C1S Complement C1s subcomponent in Homo sapiens (entries 1 to 188 of 377)

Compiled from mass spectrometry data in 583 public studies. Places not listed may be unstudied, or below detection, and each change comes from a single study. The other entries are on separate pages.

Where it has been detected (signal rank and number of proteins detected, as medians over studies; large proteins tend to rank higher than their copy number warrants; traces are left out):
• NP/inner annulus fibrosus [rank 69 of 990 (1 study)]
• nucleus pulposus [rank 71 of 830 (1 study)]
• inner annulus fibrosus [rank 78 of 970 (1 study)]
• mural thrombus [rank 110 of 1700 (1 study)]
• drain fluid [rank 110 of 1500 (1 study)]
• cerebrospinal fluid [rank 80 of 680 (34 studies, middle half 67 to 100)]
• outer annulus fibrosus [rank 140 of 1500 (1 study)]
• mitral valve [rank 200 of 3000 (1 study)]
• surgical drain fluid [rank 160 of 1700 (1 study)]
• exhaled breath condensate [rank 66 of 270 (1 study)]
• aqueous humor [rank 110 of 740 (6 studies, 90 to 200)]
• bile [rank 200 of 2000 (2 studies, 150 to 240)]
• blood serum [rank 80 of 310 (36 studies, middle half 70 to 92)]
• cord blood plasma [rank 56 of 150 (1 study)]
• blood plasma [rank 82 of 320 (75 studies, middle half 71 to 98)]
• gingival crevicular fluid (Homo sapiens with microbial community) [rank 230 of 2500 (1 study)]
• wound fluid [rank 130 of 750 (1 study)]
• aortic valve [rank 310 of 3800 (1 study)]
• sonicate fluid [rank 220 of 1900 (2 studies, 150 to 290)]
• lymph node perfusate [rank 200 of 1500 (1 study)]
• vitreous humor [rank 130 of 600 (4 studies, 94 to 160)]
• blood [rank 170 of 950 (3 studies, 90 to 760)]
• carotid atherosclerotic plaque [rank 300 of 3000 (2 studies, 240 to 360)]
• exhaled breath condensate (Homo sapiens with Mycobacterium tuberculosis) [rank 86 of 240 (1 study)]
• follicular fluid [rank 140 of 590 (2 studies, 130 to 140)]
• platelet-rich fibrin [rank 77 of 180 (1 study)]
• synovial fluid [rank 100 of 310 (3 studies, 99 to 110)]
• blood plasma (Homo sapiens with Severe acute respiratory syndrome coronavirus 2) [rank 100 of 290 (1 study)]
• seroma fluid [rank 110 of 210 (1 study)]
• gingival crevicular fluid [rank 240 of 880 (1 study)]
• infrarenal aorta [rank 390 of 2300 (1 study)]
• pancreatic tumor [rank 730 of 7600 (3 studies, 620 to 1300)]
• intervertebral disc [rank 320 of 1400 (1 study)]
• articular cartilage [rank 540 of 3800 (2 studies, 330 to 740)]
• synovial membrane [rank 750 of 7000 (1 study)]
• metastatic pancreatic ductal adenocarcinoma tumor [rank 800 of 7000 (1 study)]
• thoracic aorta [rank 800 of 6800 (1 study)]
• amniotic fluid [rank 430 of 1700 (2 studies, 410 to 450)]
• pancreatic stroma [rank 470 of 2000 (1 study)]
• bronchoalveolar lavage fluid (Homo sapiens with Severe acute respiratory syndrome coronavirus 2) [rank 290 of 720 (1 study)]
• pancreatic tumor stroma [rank 470 of 1900 (1 study)]
• nasal secretions [rank 400 of 1400 (1 study)]
• lymph [rank 170 of 250 (1 study)]
• breast [rank 580 of 2600 (5 studies, 370 to 1100)]
• pleura [rank 880 of 5500 (1 study)]
• skull [rank 780 of 4200 (2 studies, 420 to 1100)]
• meninges [rank 630 of 2800 (2 studies, 430 to 830)]
• dermal interstitial fluid [rank 430 of 1300 (1 study)]
• liver metastasis [rank 1000 of 7000 (1 study)]
• carotid artery [rank 580 of 2200 (1 study)]
• bronchoalveolar lavage fluid [rank 540 of 1800 (5 studies, 210 to 1600)]
• intervertebral disc (Homo sapiens with Mycobacterium tuberculosis) [rank 480 of 1400 (1 study)]
• subcutaneous adipose tissue [rank 730 of 3100 (4 studies, 580 to 2500)]
• ocular surface [rank 540 of 1600 (1 study)]
• abdominal aorta [rank 330 of 600 (1 study)]
• nasal mucosa [rank 850 of 4000 (1 study)]
• femoral artery [rank 820 of 3600 (1 study)]
• dermis [rank 580 of 1800 (2 studies, 560 to 600)]
• trigeminal ganglion [rank 680 of 2300 (1 study)]
• olfactory mucosa [rank 820 of 3300 (1 study)]
• coronary artery [rank 420 of 880 (1 study)]
• mammary gland [rank 450 of 950 (1 study)]
• urine [rank 650 of 2000 (7 studies, 160 to 1200)]
• uterine fluid [rank 720 of 2400 (1 study)]
• oral squamous cell carcinoma [rank 1000 of 4600 (1 study)]
• thrombus [rank 640 of 1800 (2 studies, 490 to 790)]
• saliva [rank 400 of 640 (2 studies, 370 to 420)]
• medulla-derived Silk-Ovarioids [rank 390 of 580 (1 study)]
• colon submucosa/wall [rank 890 of 3000 (1 study)]
• urinary bladder [rank 900 of 3100 (2 studies, 320 to 1500)]
• breast tumor [rank 940 of 3200 (7 studies, 690 to 2700)]
• lung [rank 970 of 3400 (9 studies, middle half 890 to 1400)]
• visceral adipose tissue [rank 810 of 2300 (3 studies, 420 to 890)]
• ECRF24 cells [rank 990 of 3300 (1 study)]
• uterosacral ligament [rank 510 of 870 (1 study)]
• ovary [rank 830 of 2300 (1 study)]
• liver spheroids [rank 1400 of 5900 (1 study)]
• ovarian carcinoma [rank 1200 of 4400 (1 study)]
• lung tumor [rank 1300 of 4700 (5 studies, 760 to 2200)]
• skin [rank 1100 of 3400 (11 studies, middle half 1000 to 1100)]
• head and neck squamous cell carcinoma tumor [rank 1800 of 9200 (1 study)]
• anus [rank 970 of 2600 (1 study)]
• left atrium [rank 1400 of 5300 (1 study)]
• ovarian tumor [rank 1700 of 7300 (3 studies, 1400 to 2000)]
• fibroblastic foci [rank 900 of 2000 (2 studies, 630 to 1200)]
• muscle-tendon tissue [rank 1100 of 3000 (1 study)]
• pancreatic neuroendocrine neoplasm [rank 1800 of 7000 (1 study)]
• vertebra [rank 1600 of 5700 (1 study)]
• tumor [rank 1800 of 6200 (1 study)]
• liver [rank 1500 of 4700 (19 studies, middle half 1400 to 1700)]
• intestine [rank 1100 of 2600 (1 study)]
• sputum [rank 780 of 1200 (2 studies, 230 to 1300)]
• infected red blood cells (Plasmodium falciparum with Homo sapiens) [rank 990 of 1900 (1 study)]
• tear fluid [rank 1300 of 3100 (4 studies, 760 to 1700)]
• mature scar [rank 860 of 1400 (1 study)]
• MRC-5 cells [rank 1800 of 5900 (1 study)]
• kidney tubulointerstitium [rank 1900 of 6800 (1 study)]
• hepatocyte spheroids [rank 1300 of 3200 (3 studies, 930 to 1800)]
• kidney [rank 1600 of 4500 (3 studies, 1100 to 2700)]
• thyroid gland [rank 1500 of 4100 (2 studies, 1500 to 1600)]
• esophagus [rank 1800 of 5800 (3 studies, 1200 to 3600)]
• colon mucosa [rank 1500 of 3700 (4 studies, 1000 to 1700)]
• choroid plexus organoids [rank 2000 of 6300 (1 study)]
• melanoma tumor [rank 1300 of 2700 (1 study)]
• skeletal muscle [rank 1400 of 3100 (4 studies, 570 to 1800)]
• pelvis [rank 1900 of 5400 (1 study)]
• right atrium [rank 1900 of 5200 (2 studies, 1600 to 2100)]
• oral squamous cell carcinoma tissue [rank 1100 of 1700 (1 study)]
• vertebra bone marrow [rank 1900 of 5400 (1 study)]
• 3D bone model [rank 1500 of 3300 (1 study)]
• primary hepatocytes [rank 1900 of 5400 (2 studies, 1900 to 2000)]
• colon [rank 1700 of 4400 (7 studies, 420 to 2600)]
• decidua [rank 1200 of 1900 (1 study)]
• myospheres [rank 1400 of 2500 (1 study)]
• colorectal tumor [rank 1700 of 3600 (4 studies, 990 to 1800)]
• bile duct [rank 1900 of 4600 (1 study)]
• hepatocytes [rank 1800 of 4300 (6 studies, 1000 to 2300)]
• melanoma [rank 2200 of 6100 (2 studies, 1700 to 2600)]
• tumor interstitial fluid [rank 1300 of 2200 (1 study)]
• myocardium [rank 1500 of 2800 (1 study)]
• mesenchymal stem cells [rank 2300 of 6300 (1 study)]
• metastatic tumor [rank 1300 of 2100 (1 study)]
• adrenal gland [rank 2400 of 6300 (3 studies, 450 to 3800)]
• thyroid [rank 1400 of 2200 (1 study)]
• iPSC-derived retinal pigment epithelium [rank 2600 of 7600 (1 study)]
• skull bone marrow [rank 2000 of 4300 (1 study)]
• exocrine pancreas parenchyma [rank 1500 of 2500 (1 study)]
• adrenal medulla [rank 1500 of 2400 (1 study)]
• synovial fibroblasts [rank 2400 of 6000 (1 study)]
• tonsil [rank 1900 of 3600 (2 studies, 1100 to 2600)]
• kidney cortex [rank 2400 of 6200 (1 study)]
• naive T cells [rank 2300 of 5400 (1 study)]
• right atrial appendage [rank 2000 of 3900 (1 study)]
• rectal cancer [rank 2000 of 4000 (1 study)]
• Burkitt lymphoma tumor [rank 2200 of 4900 (1 study)]
• MRC-5 cells (Homo sapiens with Simian adenovirus Y25 with Severe acute respiratory syndrome coronavirus 2) [rank 2400 of 5900 (1 study)]
• fibroblasts (Homo sapiens with Human betaherpesvirus 5) [rank 2600 of 6900 (1 study)]
• stem cell-derived cardiomyocyte aggregates [rank 2000 of 4000 (1 study)]
• dermal fibroblasts [rank 2400 of 5700 (6 studies, 1900 to 3800)]
• heart left ventricle [rank 2800 of 6800 (2 studies, 2000 to 3500)]
• left ventricle myocardium [rank 1700 of 2700 (1 study)]
• brain [rank 2700 of 6300 (1 study)]
• pancreatic tumor epithelium [rank 1900 of 3200 (1 study)]
• articular chondrocytes [rank 3000 of 7200 (1 study)]
• epithelium overlying fibroblastic foci [rank 1800 of 2500 (1 study)]
• medulloblastoma tumor [rank 3200 of 8300 (1 study)]
• fibroblasts [rank 2900 of 6800 (1 study)]
• skeletal muscle myotubes [rank 2100 of 3300 (1 study)]
• pelvis bone marrow [rank 2700 of 5500 (1 study)]
• transplanted colon organoids [rank 3000 of 6700 (1 study)]
• paraganglioma [rank 2200 of 3500 (1 study)]
• left ventricle [rank 2800 of 5600 (4 studies, 2500 to 3600)]
• stratum corneum [rank 2300 of 3500 (1 study)]
• pancreas [rank 3100 of 6400 (3 studies, 2300 to 3100)]
• glioblastoma tumor [rank 2200 of 3100 (1 study)]
• interventricular septum [rank 2900 of 5400 (1 study)]
• soleus muscle [rank 2400 of 3600 (1 study)]
• anterior lens capsule [rank 3000 of 5500 (1 study)]
• HFFF2 cells [rank 3400 of 6700 (1 study)]
• hepatic stellate cells [rank 3400 of 6400 (1 study)]
• A-498 cells [rank 3700 of 7400 (1 study)]
• heart [rank 2900 of 4400 (2 studies)]
• colorectal adenoma [rank 3500 of 6300 (2 studies, 3100 to 3800)]
• midbrain organoids [rank 3500 of 6300 (1 study)]
• medulloblastoma [rank 3900 of 7700 (2 studies, 3200 to 4600)]
• retinal pigment epithelium [rank 3900 of 7100 (1 study)]
• valve interstitial cells [rank 4000 of 7600 (1 study)]
• kidney tubules [rank 3300 of 5000 (1 study)]
• granulosa cells [rank 3500 of 5700 (1 study)]
• IMR-90 cells [rank 4200 of 7500 (1 study)]
• TT cells [rank 4400 of 8100 (1 study)]
• skin fibroblasts [rank 3900 of 6500 (2 studies, 2300 to 5600)]
• DKFZ-BT66 cells [rank 3700 of 5700 (1 study)]
• foreskin fibroblasts [rank 4200 of 7200 (1 study)]
• jejunal mucosa [rank 4000 of 6400 (1 study)]
• peripheral blood mononuclear cells [rank 4000 of 6500 (2 studies, 3600 to 4400)]
• BT-549 cells [rank 4200 of 7000 (1 study)]
• cerebral cortex [rank 3900 of 6100 (2 studies, 3800 to 4100)]
• glioblastoma [rank 4800 of 8300 (2 studies, 2800 to 6900)]
• mesangial cells [rank 4500 of 6800 (1 study)]
• colon organoids [rank 4900 of 7500 (1 study)]
• A549 cells [rank 4700 of 6800 (2 studies, 4200 to 5200)]

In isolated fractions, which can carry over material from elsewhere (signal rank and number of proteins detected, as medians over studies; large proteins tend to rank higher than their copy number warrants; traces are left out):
• ASC52telo cells, extracellular vesicles [rank 10 of 3700 (1 study)]
• mesenchymal stromal cells, extracellular vesicles [rank 16 of 2200 (1 study)]
• dental pulp stem cells, culture medium [rank 22 of 2300 (1 study)]
• 3D airway model, culture medium [rank 4 of 48 (1 study)]
• keratinocytes, culture medium [rank 20 of 1200 (1 study)]
• bone marrow mesenchymal stromal cells, culture medium [rank 36 of 1900 (1 study)]